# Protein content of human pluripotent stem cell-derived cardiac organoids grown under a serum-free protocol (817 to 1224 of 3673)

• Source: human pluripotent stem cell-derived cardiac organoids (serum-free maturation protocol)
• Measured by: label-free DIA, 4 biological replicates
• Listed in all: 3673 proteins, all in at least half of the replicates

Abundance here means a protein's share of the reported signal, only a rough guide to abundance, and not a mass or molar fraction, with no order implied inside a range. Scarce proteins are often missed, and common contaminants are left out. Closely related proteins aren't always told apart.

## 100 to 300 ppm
Gene name,Protein id,Description
ACOT9,Q9Y305,"Acyl-coenzyme A thioesterase 9, mitochondrial"
ACP1,P24666,Low molecular weight phosphotyrosine protein phosphatase
ACTR1A,P61163,Alpha-centractin
AHSA1,O95433,Activator of 90 kDa heat shock protein ATPase homolog 1
AK2,P54819,"Adenylate kinase 2, mitochondrial"
AK4,P27144,"Adenylate kinase 4, mitochondrial"
AKR1C1/AKR1C3,Q04828,Aldo-keto reductase family 1 member C1
ANK3,Q12955,Ankyrin-3
ARL3,P36405,ADP-ribosylation factor-like protein 3
ASPN,Q9BXN1,Asporin
ATAD3A,Q9NVI7,ATPase family AAA domain-containing protein 3A
BZW2,Q9Y6E2,eIF5-mimic protein 1
CAND1,Q86VP6,Cullin-associated NEDD8-dissociated protein 1
CAP2,P40123,Adenylyl cyclase-associated protein 2
CAV1,Q03135,Caveolin-1
CCDC141,Q6ZP82,Coiled-coil domain-containing protein 141
CDC42BPB,Q9Y5S2,Serine/threonine-protein kinase MRCK beta
COL2A1,P02458,Collagen alpha-1(II) chain
COX7A2L,O14548,"Cytochrome c oxidase subunit 7A2-like, mitochondrial"
CPNE1,Q99829,Copine-1
CPS1,P31327,"Carbamoyl-phosphate synthase [ammonia], mitochondrial"
CTNNA3,Q9UI47,Catenin alpha-3
CXCL12,P48061,Stromal cell-derived factor 1
DAZAP1,Q96EP5,DAZ-associated protein 1
DDX23,Q9BUQ8,Probable ATP-dependent RNA helicase DDX23
DMAP1,Q9NPF5,DNA methyltransferase 1-associated protein 1
EIF3A,Q14152,Eukaryotic translation initiation factor 3 subunit A
EIF3D,O15371,Eukaryotic translation initiation factor 3 subunit D
EIF3F,O00303,Eukaryotic translation initiation factor 3 subunit F
ELOC,Q15369,Elongin-C
EPB41L3,Q9Y2J2,Band 4.1-like protein 3
FABP5,Q01469,Fatty acid-binding protein 5
FAHD1,Q6P587,"Oxaloacetate tautomerase FAHD1, mitochondrial"
GET3,O43681,ATPase GET3
GLB1,P16278,Beta-galactosidase
GLS,O94925,"Glutaminase kidney isoform, mitochondrial"
GNAI3,P08754,Guanine nucleotide-binding protein G(i) subunit alpha-3
HINT1,P49773,Adenosine 5'-monophosphoramidase HINT1
HMGB1,P09429,High mobility group protein B1
HMGB3,O15347,High mobility group protein B3
HSDL1,Q3SXM5,Inactive hydroxysteroid dehydrogenase-like protein 1
IARS1,P41252,"Isoleucine--tRNA ligase, cytoplasmic"
IMPDH2,P12268,Inosine-5'-monophosphate dehydrogenase 2
KLC1,Q07866,Kinesin light chain 1
LGALS3,P17931,Galectin-3
LMAN1,P49257,Protein ERGIC-53
LMO7,Q8WWI1,LIM domain only protein 7
MARS1,P56192,"Methionine--tRNA ligase, cytoplasmic"
MCCC1,Q96RQ3,"Methylcrotonoyl-CoA carboxylase subunit alpha, mitochondrial"
MCM5,P33992,DNA replication licensing factor MCM5
ME2,P23368,"NAD-dependent malic enzyme, mitochondrial"
MLEC,Q14165,Malectin
MLIP,Q5VWP3,Muscular LMNA-interacting protein
MRPL58,Q14197,Large ribosomal subunit protein mL62
MRPS23,Q9Y3D9,Small ribosomal subunit protein mS23
MRPS26,Q9BYN8,Small ribosomal subunit protein mS26
MTHFD1,P11586,"C-1-tetrahydrofolate synthase, cytoplasmic"
NDUFA12,Q9UI09,NADH dehydrogenase [ubiquinone] 1 alpha subcomplex subunit 12
NDUFB11,Q9NX14,"NADH dehydrogenase [ubiquinone] 1 beta subcomplex subunit 11, mitochondrial"
NDUFB5,O43674,"NADH dehydrogenase [ubiquinone] 1 beta subcomplex subunit 5, mitochondrial"
NDUFS4,O43181,"NADH dehydrogenase [ubiquinone] iron-sulfur protein 4, mitochondrial"
NDUFS6,O75380,"NADH dehydrogenase [ubiquinone] iron-sulfur protein 6, mitochondrial"
NME2,P22392,Nucleoside diphosphate kinase B
NPC2,P61916,NPC intracellular cholesterol transporter 2
NUCKS1,Q9H1E3,Nuclear ubiquitous casein and cyclin-dependent kinase substrate 1
NUDT4,Q9NZJ9,Diphosphoinositol polyphosphate phosphohydrolase 2
OLA1,Q9NTK5,Obg-like ATPase 1
OXSR1,O95747,Serine/threonine-protein kinase OSR1
P4HA1,P13674,Prolyl 4-hydroxylase subunit alpha-1
PAFAH1B2,P68402,Platelet-activating factor acetylhydrolase IB subunit alpha2
PAFAH1B3,Q15102,Platelet-activating factor acetylhydrolase IB subunit alpha1
PARK7,Q99497,Parkinson disease protein 7
PDHX,O00330,"Pyruvate dehydrogenase protein X component, mitochondrial"
PGM3,O95394,Phosphoacetylglucosamine mutase
PHPT1,Q9NRX4,14 kDa phosphohistidine phosphatase
PLD3,Q8IV08,5'-3' exonuclease PLD3
PNN,Q9H307,Pinin
POPDC1,Q8NE79,Popeye domain-containing protein 1
PRKAR2A,P13861,cAMP-dependent protein kinase type II-alpha regulatory subunit
PRMT1,Q99873,Protein arginine N-methyltransferase 1
PRPF19,Q9UMS4,Pre-mRNA-processing factor 19
PRPS1,P60891,Ribose-phosphate pyrophosphokinase 1
PSMC2,P35998,26S proteasome regulatory subunit 7
PSMC5,P62195,26S proteasome regulatory subunit 8
PSMD13,Q9UNM6,26S proteasome non-ATPase regulatory subunit 13
PSMD2,Q13200,26S proteasome non-ATPase regulatory subunit 2
PSMD3,O43242,26S proteasome non-ATPase regulatory subunit 3
PSMD6,Q15008,26S proteasome non-ATPase regulatory subunit 6
PSMD7,P51665,26S proteasome non-ATPase regulatory subunit 7
QKI,Q96PU8,KH domain-containing RNA-binding protein QKI
RAD50,Q92878,DNA repair protein RAD50
RBBP4,Q09028,Histone-binding protein RBBP4
RBM14,Q96PK6,RNA-binding protein 14
RNPEP,Q9H4A4,Aminopeptidase B
SAFB,Q15424,Scaffold attachment factor B1
SARS1,P49591,"Serine--tRNA ligase, cytoplasmic"
SCARB2,Q14108,Lysosome membrane protein 2
SEC22B,O75396,Vesicle-trafficking protein SEC22b
SEC23A,Q15436,Protein transport protein Sec23A
SEC31A,O94979,Protein transport protein Sec31A
SEC61B,P60468,Protein transport protein Sec61 subunit beta
SEPTIN9,Q9UHD8,Septin-9
SF3A3,Q12874,Splicing factor 3A subunit 3
SF3B3,Q15393,Splicing factor 3B subunit 3
SLC25A1,P53007,"Tricarboxylate transport protein, mitochondrial"
SLC3A2,P08195,Amino acid transporter heavy chain SLC3A2
SMYD1,Q8NB12,Histone-lysine N-methyltransferase SMYD1
SNRPB2,P08579,U2 small nuclear ribonucleoprotein B''
SNRPD1,P62314,Small nuclear ribonucleoprotein Sm D1
SNTA1,Q13424,Alpha-1-syntrophin
SRRM2,Q9UQ35,Serine/arginine repetitive matrix protein 2
SSRP1,Q08945,FACT complex subunit SSRP1
STRAP,Q9Y3F4,Serine-threonine kinase receptor-associated protein
STT3B,Q8TCJ2,Dolichyl-diphosphooligosaccharide--protein glycosyltransferase subunit STT3B
SUCLG2,Q96I99,"Succinate--CoA ligase [GDP-forming] subunit beta, mitochondrial"
TBCB,Q99426,Tubulin-folding cofactor B
TFAM,Q00059,"Transcription factor A, mitochondrial"
TIMM13,Q9Y5L4,Mitochondrial import inner membrane translocase subunit Tim13
TINAGL1,Q9GZM7,Tubulointerstitial nephritis antigen-like
TMOD1,P28289,Tropomodulin-1
TOMM22,Q9NS69,Mitochondrial import receptor subunit TOM22 homolog
TOP1,P11387,DNA topoisomerase 1
TOP2B,Q02880,DNA topoisomerase 2-beta
TPM4,P67936,Tropomyosin alpha-4 chain
TRIM55,Q9BYV6,Tripartite motif-containing protein 55
USP5,P45974,Ubiquitin carboxyl-terminal hydrolase 5
VAPA,Q9P0L0,Vesicle-associated membrane protein-associated protein A
VARS1,P26640,Valine--tRNA ligase
YWHAB,P31946,14-3-3 protein beta/alpha

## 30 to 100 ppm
Gene name,Accession,Description
AARS1,P49588,"Alanine--tRNA ligase, cytoplasmic"
AASS,Q9UDR5,"Alpha-aminoadipic semialdehyde synthase, mitochondrial"
ABHD10,Q9NUJ1,"Palmitoyl-protein thioesterase ABHD10, mitochondrial"
ACAA1,P09110,"3-ketoacyl-CoA thiolase, peroxisomal"
ACAD9,Q9H845,"Complex I assembly factor ACAD9, mitochondrial"
ACADSB,P45954,"Short/branched chain specific acyl-CoA dehydrogenase, mitochondrial"
ACIN1,Q9UKV3,Apoptotic chromatin condensation inducer in the nucleus
ACSL3,O95573,Fatty acid CoA ligase Acsl3
AGK,Q53H12,"Acylglycerol kinase, mitochondrial"
AIMP1,Q12904,Aminoacyl tRNA synthase complex-interacting multifunctional protein 1
AKAP8L,Q9ULX6,A-kinase anchor protein 8-like
AKR7A2,O43488,Aflatoxin B1 aldehyde reductase member 2
ALCAM,Q13740,CD166 antigen
ALDH18A1,P54886,Delta-1-pyrroline-5-carboxylate synthase
ALDH1B1,P30837,"Aldehyde dehydrogenase X, mitochondrial"
ALDH5A1,P51649,"Succinate-semialdehyde dehydrogenase, mitochondrial"
ANXA4,P09525,Annexin A4
ANXA7,P20073,Annexin A7
AP2B1,P63010,AP-2 complex subunit beta
AP2M1,Q96CW1,AP-2 complex subunit mu
API5,Q9BZZ5,Apoptosis inhibitor 5
APOBEC2,Q9Y235,C->U-editing enzyme APOBEC-2
ARCN1,P48444,Coatomer subunit delta
ARHGDIA,P52565,Rho GDP-dissociation inhibitor 1
ARL8A,Q96BM9,ADP-ribosylation factor-like protein 8A
ARMCX1,Q9P291,Armadillo repeat-containing X-linked protein 1
ARPC1A,Q92747,Actin-related protein 2/3 complex subunit 1A
ARPC2,O15144,Actin-related protein 2/3 complex subunit 2
ASL,P04424,Argininosuccinate lyase
ASNS,P08243,Asparagine synthetase [glutamine-hydrolyzing]
ATAD1,Q8NBU5,Outer mitochondrial transmembrane helix translocase
ATP5IF1,Q9UII2,"ATPase inhibitor, mitochondrial"
ATP5PF,P18859,"ATP synthase peripheral stalk subunit F6, mitochondrial"
ATP6V0D1,P61421,V-type proton ATPase subunit d 1
BAG2,O95816,BAG family molecular chaperone regulator 2
BAG3,O95817,BAG family molecular chaperone regulator 3
BCAT2,O15382,"Branched-chain-amino-acid aminotransferase, mitochondrial"
BCKDHA,P12694,"2-oxoisovalerate dehydrogenase subunit alpha, mitochondrial"
BDH2,Q9BUT1,Dehydrogenase/reductase SDR family member 6
CAP1,Q01518,Adenylyl cyclase-associated protein 1
CAPN2,P17655,Calpain-2 catalytic subunit
CAVIN1,Q6NZI2,Caveolae-associated protein 1
CCAR2,Q8N163,Cell cycle and apoptosis regulator protein 2
CCDC22,O60826,Coiled-coil domain-containing protein 22
CD81,P60033,CD81 antigen
CENPV,Q7Z7K6,Centromere protein V
CFL2,Q9Y281,Cofilin-2
CLDN6,P56747,Claudin-6
CLTB,P09497,Clathrin light chain B
CNN1,P51911,Calponin-1
CNTNAP1,P78357,Contactin-associated protein 1
COL12A1,Q99715,Collagen alpha-1(XII) chain
COL4A6,Q14031,Collagen alpha-6(IV) chain
COPB1,P53618,Coatomer subunit beta
CPSF6,Q16630,Cleavage and polyadenylation specificity factor subunit 6
CSNK2A2,P19784,Casein kinase II subunit alpha'
CTHRC1,Q96CG8,Collagen triple helix repeat-containing protein 1
CTSZ,Q9UBR2,Cathepsin Z
CTTN,Q14247,Src substrate cortactin
DAD1,P61803,Dolichyl-diphosphooligosaccharide--protein glycosyltransferase subunit DAD1
DAG1,Q14118,Dystroglycan 1
DAP3,P51398,Small ribosomal subunit protein mS29
DARS2,Q6PI48,"Aspartate--tRNA ligase, mitochondrial"
DBI,P07108,Acyl-CoA-binding protein
DBNL,Q9UJU6,Drebrin-like protein
DCN,P07585,Decorin
DCTN2,Q13561,Dynactin subunit 2
DDX42,Q86XP3,ATP-dependent RNA helicase DDX42
DDX6,P26196,Probable ATP-dependent RNA helicase DDX6
DIABLO,Q9NR28,Diablo IAP-binding mitochondrial protein
DNAJA1,P31689,DnaJ homolog subfamily A member 1
DNAJA3,Q96EY1,"DnaJ homolog subfamily A member 3, mitochondrial"
DNAJB11,Q9UBS4,DnaJ homolog subfamily B member 11
DNM1L,O00429,Dynamin-1-like protein
DNM2,P50570,Dynamin-2
DSG2,Q14126,Desmoglein-2
DYNC1LI1,Q9Y6G9,Cytoplasmic dynein 1 light intermediate chain 1
DYNLRB1,Q9NP97,Dynein light chain roadblock-type 1
DYSF,O75923,Dysferlin
EDC4,Q6P2E9,Enhancer of mRNA-decapping protein 4
EHD1,Q9H4M9,EH domain-containing protein 1
EHD4,Q9H223,EH domain-containing protein 4
EIF2S1,P05198,Eukaryotic translation initiation factor 2 subunit 1
EIF3B,P55884,Eukaryotic translation initiation factor 3 subunit B
EIF3K,Q9UBQ5,Eukaryotic translation initiation factor 3 subunit K
EIF4E,P06730,Eukaryotic translation initiation factor 4E
EMD,P50402,Emerin
EPRS1,P07814,Bifunctional glutamate/proline--tRNA ligase
ERAP1,Q9NZ08,Endoplasmic reticulum aminopeptidase 1
ERP44,Q9BS26,Endoplasmic reticulum resident protein 44
ETFDH,Q16134,"Electron transfer flavoprotein-ubiquinone oxidoreductase, mitochondrial"
EXOC8,Q8IYI6,Exocyst complex component 8
FAHD2A,Q96GK7,"Oxaloacetate tautomerase FAHD2A, mitochondrial"
FAM98B,Q52LJ0,Protein FAM98B
FARSB,Q9NSD9,Phenylalanine--tRNA ligase beta subunit
FDXR,P22570,"NADPH:adrenodoxin oxidoreductase, mitochondrial"
FHL1,Q13642,Four and a half LIM domains protein 1
FIS1,Q9Y3D6,Mitochondrial fission 1 protein
FXR2,P51116,RNA-binding protein FXR2
FXYD6,Q9H0Q3,FXYD domain-containing ion transport regulator 6
GDI2,P50395,Rab GDP dissociation inhibitor beta
GFM1,Q96RP9,"Elongation factor G, mitochondrial"
GNS,P15586,N-acetylglucosamine-6-sulfatase
GPD2,P43304,"Glycerol-3-phosphate dehydrogenase, mitochondrial"
GPX8,Q8TED1,Probable glutathione peroxidase 8
GRN,P28799,Progranulin
GTF2I,P78347,General transcription factor II-I
HDHD5,Q9BXW7,Haloacid dehalogenase-like hydrolase domain-containing 5
HINT2,Q9BX68,Adenosine 5'-monophosphoramidase HINT2
HINT3,Q9NQE9,Adenosine 5'-monophosphoramidase HINT3
HK2,P52789,Hexokinase-2
HMGCS1,Q01581,"Hydroxymethylglutaryl-CoA synthase, cytoplasmic"
HNRNPLL,Q8WVV9,Heterogeneous nuclear ribonucleoprotein L-like
HSPB3,Q12988,Heat shock protein beta-3
HSPB8,Q9UJY1,Heat shock protein beta-8
HSPH1,Q92598,Heat shock protein 105 kDa
IGF2R,P11717,Cation-independent mannose-6-phosphate receptor
ILK,Q13418,Scaffold protein ILK
ITGAV,P06756,Integrin alpha-V
JPH2,Q9BR39,Junctophilin-2
KCTD12,Q96CX2,BTB/POZ domain-containing protein KCTD12
KGD4,P82909,Alpha-ketoglutarate dehydrogenase component 4
KIF5B,P33176,Kinesin-1 heavy chain
KPNA6,O60684,Importin subunit alpha-7
LAMP1,P11279,Lysosome-associated membrane glycoprotein 1
LAMTOR1,Q6IAA8,Ragulator complex protein LAMTOR1
LAP3,P28838,Cytosol aminopeptidase
LIMS1,P48059,LIM and senescent cell antigen-like-containing domain protein 1
LIN28A,Q9H9Z2,Protein lin-28 homolog A
LOX,P28300,Protein-lysine 6-oxidase
LOXL2,Q9Y4K0,Lysyl oxidase homolog 2
LSS,P48449,Lanosterol synthase
LUC7L3,O95232,Luc7-like protein 3
MAGED2,Q9UNF1,Melanoma-associated antigen D2
MAOA,P21397,Amine oxidase [flavin-containing] A
MAT2A,P31153,S-adenosylmethionine synthase isoform type-2
MCCC2,Q9HCC0,"Methylcrotonoyl-CoA carboxylase beta chain, mitochondrial"
MCM3,P25205,DNA replication licensing factor MCM3
MMAB,Q96EY8,Corrinoid adenosyltransferase MMAB
MRPL11,Q9Y3B7,Large ribosomal subunit protein uL11m
MRPL39,Q9NYK5,Large ribosomal subunit protein mL39
MRPL46,Q9H2W6,Large ribosomal subunit protein mL46
MRPS11,P82912,Small ribosomal subunit protein uS11m
MRPS14,O60783,Small ribosomal subunit protein uS14m
MRPS15,P82914,Small ribosomal subunit protein uS15m
MRPS22,P82650,Small ribosomal subunit protein mS22
MRPS27,Q92552,Small ribosomal subunit protein mS27
MRPS34,P82930,Small ribosomal subunit protein mS34
MSI2,Q96DH6,RNA-binding protein Musashi homolog 2
MTCH1,Q9NZJ7,Mitochondrial carrier homolog 1
MTDH,Q86UE4,Protein LYRIC
NANS,Q9NR45,N-acetylneuraminate-9-phosphate synthase
NASP,P49321,Nuclear autoantigenic sperm protein
NDRG2,Q9UN36,Protein NDRG2
NDUFA7,O95182,NADH dehydrogenase [ubiquinone] 1 alpha subcomplex subunit 7
NDUFAF3,Q9BU61,NADH dehydrogenase [ubiquinone] 1 alpha subcomplex assembly factor 3
NDUFB6,O95139,NADH dehydrogenase [ubiquinone] 1 beta subcomplex subunit 6
NDUFB8,O95169,"NADH dehydrogenase [ubiquinone] 1 beta subcomplex subunit 8, mitochondrial"
NDUFS5,O43920,NADH dehydrogenase [ubiquinone] iron-sulfur protein 5
NEDD8,Q15843,Ubiquitin-like protein NEDD8
NLN,Q9BYT8,"Neurolysin, mitochondrial"
NME1,P15531,Nucleoside diphosphate kinase A
NMT1,P30419,Glycylpeptide N-tetradecanoyltransferase 1
NPC1,O15118,NPC intracellular cholesterol transporter 1
NRAS,P01111,GTPase NRas
NTPCR,Q9BSD7,Cancer-related nucleoside-triphosphatase
NUDT21,O43809,Cleavage and polyadenylation specificity factor subunit 5
NUP210,Q8TEM1,Nuclear pore membrane glycoprotein 210
OGN,P20774,Mimecan
OTUB1,Q96FW1,Ubiquitin thioesterase OTUB1
PAFAH1B1,P43034,Platelet-activating factor acetylhydrolase IB subunit beta
PBXIP1,Q96AQ6,Pre-B-cell leukemia transcription factor-interacting protein 1
PCCA,P05165,"Propionyl-CoA carboxylase alpha chain, mitochondrial"
PCK2,Q16822,"Phosphoenolpyruvate carboxykinase [GTP], mitochondrial"
PCMT1,P22061,Protein-L-isoaspartate(D-aspartate) O-methyltransferase
PCYOX1,Q9UHG3,Prenylcysteine oxidase 1
PDIA5,Q14554,Protein disulfide-isomerase A5
PFN2,P35080,Profilin-2
PGM1,P36871,Phosphoglucomutase-1
PIGT,Q969N2,GPI-anchor transamidase component PIGT
PLAA,Q9Y263,Phospholipase A-2-activating protein
PLAT,P00750,Tissue-type plasminogen activator
PLOD1,Q02809,"Procollagen-lysine,2-oxoglutarate 5-dioxygenase 1"
PON2,Q15165,Serum paraoxonase/arylesterase 2
PPA2,Q9H2U2,"Inorganic pyrophosphatase 2, mitochondrial"
PPP1R12A,O14974,Protein phosphatase 1 regulatory subunit 12A
PRAF2,O60831,PRA1 family protein 2
PREP,P48147,Prolyl endopeptidase
PRKAA2,P54646,5'-AMP-activated protein kinase catalytic subunit alpha-2
PSMA5,P28066,Proteasome subunit alpha type-5
PSMA7,O14818,Proteasome subunit alpha type-7
PSMB5,P28074,Proteasome subunit beta type-5
PSMD1,Q99460,26S proteasome non-ATPase regulatory subunit 1
PSMD12,O00232,26S proteasome non-ATPase regulatory subunit 12
PSME1,Q06323,Proteasome activator complex subunit 1
PSPC1,Q8WXF1,Paraspeckle component 1
PTBP1,P26599,Polypyrimidine tract-binding protein 1
PTGES2,Q9H7Z7,Prostaglandin E synthase 2
PXDN,Q92626,Peroxidasin homolog
QARS1,P47897,Glutamine--tRNA ligase
QPRT,Q15274,Nicotinate-nucleotide pyrophosphorylase [carboxylating]
RAB5C,P51148,Ras-related protein Rab-5C
RAB8A,P61006,Ras-related protein Rab-8A
RAD23B,P54727,UV excision repair protein RAD23 homolog B
RALA,P11233,Ras-related protein Ral-A
RANBP1,P43487,Ran-specific GTPase-activating protein
RBM42,Q9BTD8,RNA-binding protein 42
RBP1,P09455,Retinol-binding protein 1
REEP5,Q00765,Receptor expression-enhancing protein 5
RO60,P10155,RNA-binding protein RO60
RPA1,P27694,Replication protein A 70 kDa DNA-binding subunit
RPL36AL,Q969Q0,Ribosomal protein eL42-like
RPS29,P62273,Small ribosomal subunit protein uS14
RRAD,P55042,GTP-binding protein RAD
RTCB,Q9Y3I0,RNA-splicing ligase RtcB homolog
RTRAF,Q9Y224,"RNA transcription, translation and transport factor protein"
RYR2,Q92736,Ryanodine receptor 2
S100A10,P60903,Protein S100-A10
SAP18,O00422,Histone deacetylase complex subunit SAP18
SARNP,P82979,SAP domain-containing ribonucleoprotein
SCAMP3,O14828,Secretory carrier-associated membrane protein 3
SCRN1,Q12765,Secernin-1
SEC11A,P67812,Signal peptidase complex catalytic subunit SEC11A
SEC13,P55735,Protein SEC13 homolog
SEC23IP,Q9Y6Y8,SEC23-interacting protein
SELENBP1,Q13228,Methanethiol oxidase
SEPTIN11,Q9NVA2,Septin-11
SF3A1,Q15459,Splicing factor 3A subunit 1
SH3BGR,P55822,SH3 domain-binding glutamic acid-rich protein
SLC16A1,P53985,Monocarboxylate transporter 1
SLC25A20,O43772,Mitochondrial carnitine/acylcarnitine carrier protein
SMAD2,Q15796,Mothers against decapentaplegic homolog 2
SMS,P52788,Spermine synthase
SNRNP200,O75643,U5 small nuclear ribonucleoprotein 200 kDa helicase
SNRPA,P09012,U1 small nuclear ribonucleoprotein A
SNRPA1,P09661,U2 small nuclear ribonucleoprotein A'
SNRPC,P09234,U1 small nuclear ribonucleoprotein C
SNX3,O60493,Sorting nexin-3
SOD1,P00441,Superoxide dismutase [Cu-Zn]
SPCS3,P61009,Signal peptidase complex subunit 3
SRI,P30626,Sorcin
SRSF10,O75494,Serine/arginine-rich splicing factor 10
SRSF11,Q05519,Serine/arginine-rich splicing factor 11
SRSF9,Q13242,Serine/arginine-rich splicing factor 9
STT3A,P46977,Dolichyl-diphosphooligosaccharide--protein glycosyltransferase subunit STT3A
STX7,O15400,Syntaxin-7
SUGP2,Q8IX01,SURP and G-patch domain-containing protein 2
SUOX,P51687,"Sulfite oxidase, mitochondrial"
SUPT16H,Q9Y5B9,FACT complex subunit SPT16
TALDO1,P37837,Transaldolase
TARDBP,Q13148,TAR DNA-binding protein 43
TARS2,Q9BW92,"Threonine--tRNA ligase, mitochondrial"
TCERG1,O14776,Transcription elongation regulator 1
THOC6,Q86W42,THO complex subunit 6
THRAP3,Q9Y2W1,Thyroid hormone receptor-associated protein 3
TIMM44,O43615,Mitochondrial import inner membrane translocase subunit TIM44
TIMM9,Q9Y5J7,Mitochondrial import inner membrane translocase subunit Tim9
TM9SF3,Q9HD45,Transmembrane 9 superfamily member 3
TMED1,Q13445,Transmembrane emp24 domain-containing protein 1
TMEM43,Q9BTV4,Transmembrane protein 43
TNC,P24821,Tenascin
TNNI3,P19429,"Troponin I, cardiac muscle"
TOR1AIP1,Q5JTV8,Torsin-1A-interacting protein 1
TPP1,O14773,Tripeptidyl-peptidase 1
TPT1,P13693,Translationally-controlled tumor protein
TRMT10C,Q7L0Y3,tRNA methyltransferase 10 homolog C
TSFM,P43897,"Elongation factor Ts, mitochondrial"
TXNL1,O43396,Thioredoxin-like protein 1
UBE2M,P61081,NEDD8-conjugating enzyme Ubc12
UBR4,Q5T4S7,E3 ubiquitin-protein ligase UBR4
UBXN1,Q04323,UBX domain-containing protein 1
UGGT1,Q9NYU2,UDP-glucose:glycoprotein glucosyltransferase 1
USO1,O60763,General vesicular transport factor p115
USP14,P54578,Ubiquitin carboxyl-terminal hydrolase 14
USP28,Q96RU2,Ubiquitin carboxyl-terminal hydrolase 28
VASP,P50552,Vasodilator-stimulated phosphoprotein
VPS35,Q96QK1,Vacuolar protein sorting-associated protein 35
YARS1,P54577,"Tyrosine--tRNA ligase, cytoplasmic"
ZFR,Q96KR1,Zinc finger RNA-binding protein